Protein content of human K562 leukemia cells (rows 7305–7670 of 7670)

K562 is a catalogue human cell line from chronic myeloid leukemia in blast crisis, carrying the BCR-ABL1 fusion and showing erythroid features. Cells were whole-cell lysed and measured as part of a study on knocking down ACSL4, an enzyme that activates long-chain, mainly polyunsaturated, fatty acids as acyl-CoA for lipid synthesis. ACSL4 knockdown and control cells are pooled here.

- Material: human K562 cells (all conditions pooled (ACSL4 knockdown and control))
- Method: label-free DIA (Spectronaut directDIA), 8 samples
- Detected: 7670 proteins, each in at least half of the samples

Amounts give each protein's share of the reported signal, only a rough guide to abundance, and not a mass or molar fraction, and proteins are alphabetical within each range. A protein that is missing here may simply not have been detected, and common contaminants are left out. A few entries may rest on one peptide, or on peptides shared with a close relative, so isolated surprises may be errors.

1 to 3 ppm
gene,name
ABAT,"4-aminobutyrate aminotransferase, mitochondrial"
ABCC10,ATP-binding cassette sub-family C member 10
ACP6,Lysophosphatidic acid phosphatase type 6
ADCY7,Adenylate cyclase type 7
ADGRE2,Adhesion G protein-coupled receptor E2
ARHGAP27,Rho GTPase-activating protein 27
ARHGEF40,Rho guanine nucleotide exchange factor 40
BRAF,Serine/threonine-protein kinase B-raf
BSN,Protein bassoon
C1GALT1C1,C1GALT1-specific chaperone 1
CCDC28A,Coiled-coil domain-containing protein 28A
CD68,Macrosialin
CD69,Early activation antigen CD69
CDR2,Cerebellar degeneration-related protein 2
CES1,Liver carboxylesterase 1
CHST2,Carbohydrate sulfotransferase 2
CSGALNACT2,Chondroitin sulfate N-acetylgalactosaminyltransferase 2
CYP27A1,"Sterol 26-hydroxylase, mitochondrial"
ELOVL6,Very long chain fatty acid elongase 6
EOGT,EGF domain-specific O-linked N-acetylglucosamine transferase
FHIP2B,FHF complex subunit HOOK-interacting protein 2B
FOXO1,Forkhead box protein O1
GABPB1,GA-binding protein subunit beta-1
GALNT10,Polypeptide N-acetylgalactosaminyltransferase 10
GLI3,Transcriptional activator GLI3
GLRB,Glycine receptor subunit beta
GSDMD,Gasdermin-D
GTF3A,Transcription factor IIIA
HDAC5,Histone deacetylase 5
HEXD,Hexosaminidase D
HEXIM2,Protein HEXIM2
HHLA2,HERV-H LTR-associating protein 2
HIVEP1,Zinc finger protein 40
IGF1R,Insulin-like growth factor 1 receptor
IL18,Interleukin-18
INPP5A,Inositol polyphosphate-5-phosphatase A
IPMK,Inositol polyphosphate multikinase
ITGAM,Integrin alpha-M
KCNK5,Potassium channel subfamily K member 5
KCTD3,BTB/POZ domain-containing protein KCTD3
KDELR2,ER lumen protein-retaining receptor 2
KIAA0586,Protein TALPID3
KLHDC8B,Kelch domain-containing protein 8B
LIMK2,LIM domain kinase 2
MAGED1,Melanoma-associated antigen D1
MARCKS,Myristoylated alanine-rich C-kinase substrate
MLLT6,Protein AF-17
MRFAP1L2,MORF4 family associated protein 1 like 2
MTSS1,Protein MTSS 1
NAIF1,Nuclear apoptosis-inducing factor 1
NDST2,Bifunctional heparan sulfate N-deacetylase/N-sulfotransferase 2
NLRP3,"NACHT, LRR and PYD domains-containing protein 3"
NTRK1,High affinity nerve growth factor receptor
OSBPL5,Oxysterol-binding protein-related protein 5
OTUB2,Ubiquitin thioesterase OTUB2
PDE4DIP,Myomegalin
PDK3,"[Pyruvate dehydrogenase (acetyl-transferring)] kinase isozyme 3, mitochondrial"
PIP5K1C,Phosphatidylinositol 4-phosphate 5-kinase type-1 gamma
POLK,DNA polymerase kappa
PRORSD1P,Putative prolyl-tRNA synthetase associated domain-containing protein 1
PRTN3,Myeloblastin
RAB44,Ras-related protein Rab-44
RAD21L1,Double-strand-break repair protein rad21-like protein 1
RBP3,Retinol-binding protein 3
RGPD1/RGPD2,RANBP2-like and GRIP domain-containing protein 1
RPS6KC1,Ribosomal protein S6 kinase delta-1
RWDD3,RWD domain-containing protein 3
SAMD9L,Sterile alpha motif domain-containing protein 9-like
SDCCAG8,Serologically defined colon cancer antigen 8
SERPINI1,Neuroserpin
SFMBT1,Scm-like with four MBT domains protein 1
SH2D2A,SH2 domain-containing protein 2A
SLC15A4,Solute carrier family 15 member 4
SMIM11,Small integral membrane protein 11
SULT1A2,Sulfotransferase 1A2
TECPR1,Tectonin beta-propeller repeat-containing protein 1
TM7SF3,Transmembrane 7 superfamily member 3
TRMT44,Probable tRNA (uracil-O(2)-)-methyltransferase
TTC28,Tetratricopeptide repeat protein 28
TTC3,E3 ubiquitin-protein ligase TTC3
UHMK1,Serine/threonine-protein kinase Kist
USP40,Ubiquitin carboxyl-terminal hydrolase 40
VAT1L,Synaptic vesicle membrane protein VAT-1 homolog-like
ZBTB17,Zinc finger and BTB domain-containing protein 17
ZBTB45,Zinc finger and BTB domain-containing protein 45
ZFAND2B,AN1-type zinc finger protein 2B
ZFP36L2,mRNA decay activator protein ZFP36L2
ZKSCAN4,Zinc finger protein with KRAB and SCAN domains 4
ZNF146,Zinc finger protein OZF
ZNF362,Zinc finger protein 362
ZNF511,Zinc finger protein 511
ZNF516,Zinc finger protein 516
ZNF667,Zinc finger protein 667
ZNF670,Zinc finger protein 670
ZNF691,Zinc finger protein 691
ZNF746/ZNF783/ZNF767P,Zinc finger protein 746
ZNF93,Zinc finger protein 93

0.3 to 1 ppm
gene_name,name
ABCA3,Phospholipid-transporting ATPase ABCA3
ABHD13,Protein ABHD13
ABHD2,Monoacylglycerol lipase ABHD2
ADAT1,tRNA-specific adenosine deaminase 1
ADGRL2,Adhesion G protein-coupled receptor L2
AGPAT4,1-acyl-sn-glycerol-3-phosphate acyltransferase delta
AGTPBP1,Cytosolic carboxypeptidase 1
AKAP12,A-kinase anchor protein 12
ALDH1L2,Mitochondrial 10-formyltetrahydrofolate dehydrogenase
ALDH3A2,Aldehyde dehydrogenase family 3 member A2
AMER1,APC membrane recruitment protein 1
ANGEL1,Protein angel homolog 1
ANGPTL6,Angiopoietin-related protein 6
APOBEC3D,DNA dC->dU-editing enzyme APOBEC-3D
ARL13B,ADP-ribosylation factor-like protein 13B
ATP8B4,Probable phospholipid-transporting ATPase IM
ATXN7,Ataxin-7
AXL,Tyrosine-protein kinase receptor UFO
BTD,Biotinidase
C15orf62,"Uncharacterized protein C15orf62, mitochondrial"
C22orf39,Synaptic plasticity regulator PANTS
C2CD3,C2 domain-containing protein 3
C8orf76,Uncharacterized protein C8orf76
C9orf40,Uncharacterized protein C9orf40
CAV2,Caveolin-2
CCDC18,Coiled-coil domain-containing protein 18
CCDC186,Coiled-coil domain-containing protein 186
CCDC85B,Coiled-coil domain-containing protein 85B
CD82,CD82 antigen
CDIN1,CDAN1-interacting nuclease 1
CDK8,Cyclin-dependent kinase 8
CEBPG,CCAAT/enhancer-binding protein gamma
CEP68,Centrosomal protein of 68 kDa
CHI3L1,Chitinase-3-like protein 1
COPS9,COP9 signalosome complex subunit 9
CRELD2,Protein disulfide isomerase CRELD2
DAG1,Dystroglycan 1
DAP,Death-associated protein 1
DESI2,Deubiquitinase DESI2
DGKQ,Diacylglycerol kinase theta
DNAAF2,Protein kintoun
DNAH7,Dynein axonemal heavy chain 7
DOK2,Docking protein 2
DOP1A,Protein DOP1A
DSTYK,Dual serine/threonine and tyrosine protein kinase
DUSP22,Dual specificity protein phosphatase 22
E2F7,Transcription factor E2F7
EMILIN2,EMILIN-2
ENAH,Protein enabled homolog
ERN1,Serine/threonine-protein kinase/endoribonuclease IRE1
ERVK-9,Endogenous retrovirus group K member 9 Pol protein
ETV6,Transcription factor ETV6
FAM135B,Protein FAM135B
FAM83G,Protein FAM83G
FBXW5,F-box/WD repeat-containing protein 5
FCHSD2,F-BAR and double SH3 domains protein 2
FERMT2,Fermitin family homolog 2
FGGY,FGGY carbohydrate kinase domain-containing protein
FOCAD,Focadhesin
GBGT1,"Globoside alpha-1,3-N-acetylgalactosaminyltransferase 1"
GLRX,Glutaredoxin-1
GOLM2,Protein GOLM2
GRM5,Metabotropic glutamate receptor 5
GSDME,Gasdermin-E
GYG2,Glycogenin-2
HACE1,E3 ubiquitin-protein ligase HACE1
HEMK1,MTRF1L release factor glutamine methyltransferase
HERPUD1,Homocysteine-responsive endoplasmic reticulum-resident ubiquitin-like domain member 1 protein
HGF,Hepatocyte growth factor
HLA-G,"HLA class I histocompatibility antigen, alpha chain G"
HMGXB4,HMG domain-containing protein 4
HSPG2,Basement membrane-specific heparan sulfate proteoglycan core protein
ICAM5,Intercellular adhesion molecule 5
IDUA,Alpha-L-iduronidase
IFT172,Intraflagellar transport protein 172 homolog
IGFBP4,Insulin-like growth factor-binding protein 4
JMJD7,Bifunctional peptidase and (3S)-lysyl hydroxylase JMJD7
JPH1,Junctophilin-1
KALRN,Kalirin
KCNJ14,ATP-sensitive inward rectifier potassium channel 14
KCNK1,Potassium channel subfamily K member 1
KCNN4,Intermediate conductance calcium-activated potassium channel protein 4
KIAA1958,Uncharacterized protein KIAA1958
KIFC3,Kinesin-like protein KIFC3
LRRC8E,Volume-regulated anion channel subunit LRRC8E
LRRK2,Leucine-rich repeat serine/threonine-protein kinase 2
LSM10,U7 snRNA-associated Sm-like protein LSm10
MAGEA2,Melanoma-associated antigen 2
MAGI1,"Membrane-associated guanylate kinase, WW and PDZ domain-containing protein 1"
MANBAL,Protein MANBAL
MAP3K3,Mitogen-activated protein kinase kinase kinase 3
MAP4K3,Mitogen-activated protein kinase kinase kinase kinase 3
MAPK7,Mitogen-activated protein kinase 7
MBOAT1,Membrane-bound glycerophospholipid O-acyltransferase 1
MEGF8,Multiple epidermal growth factor-like domains protein 8
MEIOB,Meiosis-specific with OB domain-containing protein
MFSD9,Major facilitator superfamily domain-containing protein 9
MGAT3,"Beta-1,4-mannosyl-glycoprotein 4-beta-N-acetylglucosaminyltransferase"
MIEF2,Mitochondrial dynamics protein MID49
MILR1,Allergin-1
MLX,Max-like protein X
MON1A,Vacuolar fusion protein MON1 homolog A
MROH1,Maestro heat-like repeat-containing protein family member 1
MT2A,Metallothionein-2
MTBP,Mdm2-binding protein
MTMR4,"Phosphatidylinositol-3,5-bisphosphate 3-phosphatase MTMR4"
MXD1,Max dimerization protein 1
MYO18B,Unconventional myosin-XVIIIb
MYO9A,Unconventional myosin-IXa
NAB1,NGFI-A-binding protein 1
NACC2,Nucleus accumbens-associated protein 2
NLRC4,NLR family CARD domain-containing protein 4
NSUN3,"tRNA (cytosine(34)-C(5))-methyltransferase, mitochondrial"
OTX1,Homeobox protein OTX1
OXCT1,"Succinyl-CoA:3-ketoacid coenzyme A transferase 1, mitochondrial"
PARP9,Protein mono-ADP-ribosyltransferase PARP9
PBX1,Pre-B-cell leukemia transcription factor 1
PHACTR2,Phosphatase and actin regulator 2
PHLDA2,Pleckstrin homology-like domain family A member 2
PIGX,"GPI alpha-1,4-mannosyltransferase I, stabilizing subunit"
PIK3R6,Phosphoinositide 3-kinase regulatory subunit 6
PLAUR,Urokinase plasminogen activator surface receptor
PODXL2,Podocalyxin-like protein 2
POLR3GL,DNA-directed RNA polymerase III subunit RPC7-like
PPFIA3,Liprin-alpha-3
PPP1R12B,Protein phosphatase 1 regulatory subunit 12B
PPP3R1,Calcineurin subunit B type 1
PRR5,Proline-rich protein 5
RAB7B,Ras-related protein Rab-7b
RAPH1,Ras-associated and pleckstrin homology domains-containing protein 1
RBKS,Ribokinase
RCHY1,RING finger and CHY zinc finger domain-containing protein 1
RESF1,Retroelement silencing factor 1
RFXANK,DNA-binding protein RFXANK
RGS12,Regulator of G-protein signaling 12
RIC1,Guanine nucleotide exchange factor subunit RIC1
RIGI,Antiviral innate immune response receptor RIG-I
RILPL2,RILP-like protein 2
RNF121,E3 ubiquitin ligase RNF121
RNF6,E3 ubiquitin-protein ligase RNF6
RNFT1,E3 ubiquitin-protein ligase RNFT1
RSAD1,"Radical S-adenosyl methionine domain-containing protein 1, mitochondrial"
SECISBP2,Selenocysteine insertion sequence-binding protein 2
SEMA3E,Semaphorin-3E
SEMA7A,Semaphorin-7A
SERAC1,Protein SERAC1
SERPINB10,Serpin B10
SFMBT2,Scm-like with four MBT domains protein 2
SFTPD,Pulmonary surfactant-associated protein D
SH3BP5L,SH3 domain-binding protein 5-like
SHARPIN,Sharpin
SHFL,Shiftless antiviral inhibitor of ribosomal frameshifting protein
SIAH2,E3 ubiquitin-protein ligase SIAH2
SIPA1L3,Signal-induced proliferation-associated 1-like protein 3
SLC26A2,Sulfate transporter
SLC26A6,Solute carrier family 26 member 6
SLC29A2,Equilibrative nucleoside transporter 2
SLC36A1,Proton-coupled amino acid transporter 1
SLC39A6,Zinc transporter ZIP6
SLC39A9,Zinc transporter ZIP9
SLC66A2,Solute carrier family 66 member 2
SLC6A19,Sodium-dependent neutral amino acid transporter B(0)AT1
SLX4,Structure-specific endonuclease subunit SLX4
SLX4IP,Protein SLX4IP
SMURF2,E3 ubiquitin-protein ligase SMURF2
SNAPC1,snRNA-activating protein complex subunit 1
SNX25,Sorting nexin-25
SP6,Transcription factor Sp6
SPIN2A/SPIN2B,Spindlin-2A
SRC,Proto-oncogene tyrosine-protein kinase Src
SRGAP1,SLIT-ROBO Rho GTPase-activating protein 1
STARD4,StAR-related lipid transfer protein 4
STK16,Serine/threonine-protein kinase 16
STK32C,Serine/threonine-protein kinase 32C
SYCE1,Synaptonemal complex central element protein 1
TATDN2,3'-5' RNA nuclease TATDN2
TBC1D9,TBC1 domain family member 9
TBXAS1,Thromboxane-A synthase
TCF4,Transcription factor 4
TET2,Methylcytosine dioxygenase TET2
TIMM10B,Mitochondrial import inner membrane translocase subunit Tim10 B
TMCO4,Transmembrane and coiled-coil domain-containing protein 4
TMEM145,Transmembrane protein 145
TMEM39A,Transmembrane protein 39A
TMEM94,Transmembrane protein 94
TMEM98,Transmembrane protein 98
TNRC6A,Trinucleotide repeat-containing gene 6A protein
TOM1L2,TOM1-like protein 2
TRIM13,E3 ubiquitin-protein ligase TRIM13
TRPM7,Transient receptor potential cation channel subfamily M member 7
TSC1,Hamartin
TSC22D2,TSC22 domain family protein 2
TSPAN31,Tetraspanin-31
TSPYL2,Testis-specific Y-encoded-like protein 2
TTC21A,Tetratricopeptide repeat protein 21A
UACA,Uveal autoantigen with coiled-coil domains and ankyrin repeats
UBAP1,Ubiquitin-associated protein 1
UGGT2,UDP-glucose:glycoprotein glucosyltransferase 2
USP30,Ubiquitin carboxyl-terminal hydrolase 30
VCPKMT,Protein N-lysine methyltransferase METTL21D
WDFY2,WD repeat and FYVE domain-containing protein 2
WDFY3,WD repeat and FYVE domain-containing protein 3
WDR25,WD repeat-containing protein 25
ZBTB9,Zinc finger and BTB domain-containing protein 9
ZFP62,Zinc finger protein 62 homolog
ZFP92,Zinc finger protein 92 homolog
ZFYVE27,Protrudin
ZFYVE28,Lateral signaling target protein 2 homolog
ZNF100,Zinc finger protein 100
ZNF121,Zinc finger protein 121
ZNF195,Zinc finger protein 195
ZNF277,Zinc finger protein 277
ZNF3,Zinc finger protein 3
ZNF480,Zinc finger protein 480
ZNF569,Zinc finger protein 569
ZNF664,Zinc finger protein 664
ZNF766,Zinc finger protein 766
ZNF776,Zinc finger protein 776
ZNF814,Zinc finger protein 814

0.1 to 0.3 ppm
gene_name,name
B4GALT5,"Beta-1,4-galactosyltransferase 5"
CEP152,Centrosomal protein of 152 kDa
CERS4,Ceramide synthase 4
CFLAR,CASP8 and FADD-like apoptosis regulator
COBLL1,Cordon-bleu protein-like 1
DCUN1D4,DCN1-like protein 4
E2F6,Transcription factor E2F6
FASTK,Fas-activated serine/threonine kinase
GFOD1,Glucose-fructose oxidoreductase domain-containing protein 1
GRM7,Metabotropic glutamate receptor 7
HACD2,Very-long-chain (3R)-3-hydroxyacyl-CoA dehydratase 2
HELZ2,3'-5' exoribonuclease HELZ2
IGFBP2,Insulin-like growth factor-binding protein 2
IQCG,Dynein regulatory complex protein 9
KMT5C,Histone-lysine N-methyltransferase KMT5C
MAP3K6,Mitogen-activated protein kinase kinase kinase 6
MED11,Mediator of RNA polymerase II transcription subunit 11
MSH5,MutS protein homolog 5
MUC16,Mucin-16
MYH6,Myosin-6
NSUN5P2,Putative methyltransferase NSUN5C
OSBPL1A,Oxysterol-binding protein-related protein 1
PDLIM2,PDZ and LIM domain protein 2
PLK4,Serine/threonine-protein kinase PLK4
PLTP,Phospholipid transfer protein
POLI,DNA polymerase iota
Q6ZSV7,Putative uncharacterized protein FLJ45177
RAB42,Ras-related protein Rab-42
RNASE1,Ribonuclease pancreatic
SESTD1,SEC14 domain and spectrin repeat-containing protein 1
SLC35A1,CMP-sialic acid transporter
TCAF2,TRPM8 channel-associated factor 2
TJP3,Tight junction protein ZO-3
TOB2,Protein Tob2
TRAF7,E3 ubiquitin-protein ligase TRAF7
TXNRD3,Thioredoxin reductase 3
XAGE1A,X antigen family member 1
ZBED5,Zinc finger BED domain-containing protein 5
ZNF124,Zinc finger protein 124
ZNF264,Zinc finger protein 264
ZNF30,Zinc finger protein 30
ZNF562,Zinc finger protein 562
ZNF709,Zinc finger protein 709

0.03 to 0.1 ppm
symbol,name
CCDC85A,Coiled-coil domain-containing protein 85A
CTCFL,Transcriptional repressor CTCFL
CYB5D1,Cytochrome b5 domain-containing protein 1
TRAF3IP2,E3 ubiquitin ligase TRAF3IP2
ZNF157,Zinc finger protein 157
ZNF571,Zinc finger protein 571

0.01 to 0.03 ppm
gene,description
ELSPBP1,Epididymal sperm-binding protein 1